## Rattus norvegicus Tmed2, Transmembrane emp24 domain-containing protein 2

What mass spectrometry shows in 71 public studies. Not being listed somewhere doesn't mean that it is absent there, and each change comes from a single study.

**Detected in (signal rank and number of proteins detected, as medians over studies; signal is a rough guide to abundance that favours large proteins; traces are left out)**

prostate: #180 of 3900 (1 study)
bone marrow mesenchymal stromal cells: #340 of 7300 (1 study)
R28 cells: #310 of 4200 (1 study)
INS-1E cells: #500 of 10000 (1 study)
blood: #190 of 1400 (1 study)
cultured neuronal cells: #560 of 6300 (1 study)
oligodendrocyte precursor cells: #430 of 3400 (1 study)
primary hepatocytes: #450 of 2200 (1 study)
biotube graft: #400 of 1600 (1 study)
INS-1 832/13 cells: #600 of 3200 (1 study)
kidney tubules: #860 of 5900 (1 study)
lung: #850 of 5100 (3 studies, 840 to 2400)
submandibular gland: #850 of 4700 (1 study)
spermatids: #810 of 4200 (1 study)
cardiomyocyte-neuron co-culture: #630 of 2500 (1 study)
glomerulus: #1000 of 6200 (1 study)
spermatocytes: #870 of 4300 (1 study)
testis: #830 of 3000 (4 studies, 640 to 1600)
neurointermediate lobe of pituitary: #1400 of 7400 (2 studies, 1200 to 1600)
skeletal muscle: #950 of 2600 (2 studies, 890 to 1000)
PC12 cells: #1100 of 3600 (1 study)
kidney: #1400 of 5100 (5 studies, 920 to 4300)
C6 cells: #740 of 1300 (1 study)
Sertoli cells: #1400 of 4400 (1 study)
cardiac fibroblasts: #1100 of 2800 (1 study)
liver: #1200 of 3300 (12 studies, middle half 1100 to 1500)
colon: #920 of 1800 (1 study)
RCS cells: #1300 of 3400 (1 study)
ovary: #1100 of 2400 (1 study)
cortical neurons: #1600 of 4700 (1 study)
cardiomyocytes: #1500 of 4000 (3 studies, 900 to 2700)
spleen: #1200 of 2600 (1 study)
thymus: #1500 of 3800 (1 study)
atrial cardiomyocytes: #1700 of 4400 (1 study)
heart primordium: #2200 of 7200 (1 study)
primitive heart tube: #2200 of 7100 (1 study)
muscle: #990 of 1400 (1 study)
lateral septum: #1700 of 3800 (1 study)
NR8383 cells: #2200 of 6000 (1 study)
heart: #2000 of 4400 (5 studies, 1100 to 2800)
neocortex: #1700 of 3300 (1 study)
heart left ventricle: #1800 of 3400 (3 studies, 1200 to 2400)
INS-1 cells: #2300 of 5000 (1 study)
left atrium: #2500 of 5600 (1 study)
right atrium: #2500 of 5700 (1 study)
spinal cord: #2600 of 5500 (4 studies, 900 to 4200)
hippocampus: #2700 of 5600 (5 studies, 1600 to 3700)
left ventricle: #2900 of 5400 (1 study)
frontal cortex: #3100 of 5800 (2 studies, 2900 to 3300)
brain: #2700 of 3900 (3 studies, 1500 to 3600)
right ventricle: #3500 of 5300 (1 study)

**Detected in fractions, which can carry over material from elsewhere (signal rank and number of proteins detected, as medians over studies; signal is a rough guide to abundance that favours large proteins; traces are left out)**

INS-1E cells, membranes: #260 of 9300 (1 study)
L6 myoblasts, membranes: #520 of 6200 (1 study)
liver, microsomes: #500 of 5400 (1 study)
INS-1E cells, nucleus: #830 of 9300 (1 study)

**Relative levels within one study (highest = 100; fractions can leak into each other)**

left atrium 100, right atrium 94, left ventricle 53, right ventricle 28
testis 100, liver 91, lung 55, kidney 53, down to spleen 26
fractions of INS-1E cells: membranes 100, whole 45, nucleus 40, cytoplasm 1

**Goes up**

angiotumoroid (tumor cells plus microvascular fragments) vs tumor cell spheroid — angiotumoroids of primary rat breast tumor cells co-cultured with adipose-derived microvascular fragments in low-attachment culture vs spheroids of primary rat breast tumor cells grown in low-attachment culture — 1.6x (n=4)
hypoxia-ischemia with placebo vs sham surgery — right brain hemisphere of postnatal day 7 Wistar rat pups — 1.6x (n=12)

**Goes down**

3 days of differentiation vs undifferentiated myoblasts — membrane-enriched fraction of rat L6 myoblast cell line differentiated into myotubes — 1.3x (n=3)
7-day myotubes vs undifferentiated myoblasts — membrane-enriched fraction of rat L6 myoblast cell line differentiated into myotubes — 1.5x (n=3)

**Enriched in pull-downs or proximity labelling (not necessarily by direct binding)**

UV crosslinking vs no UV, after pacSph labelling — streptavidin pull-downs of pacSph-labelled sphingolipid-protein complexes from Sgpl1-knockout rat Ins1E cells — 14x (n=4, technical repeats)

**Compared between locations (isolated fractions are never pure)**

cytoplasm vs total lysate — Rattus norvegicus INS-1E cells — 54x lower (n=3)
membrane fraction vs total lysate — Rattus norvegicus INS-1E cells — 1.7x higher (n=3)
kidney vs liver — Rattus norvegicus — 1.6x lower (n=3)
liver vs brain — Rattus norvegicus — 3.1x higher (n=8, technical repeats)
skeletal muscle vs liver, both fresh frozen — Rattus norvegicus — 1.7x lower (n=4)
right atrium vs right ventricle — heart tissue of rats — 2.7x higher (n=3)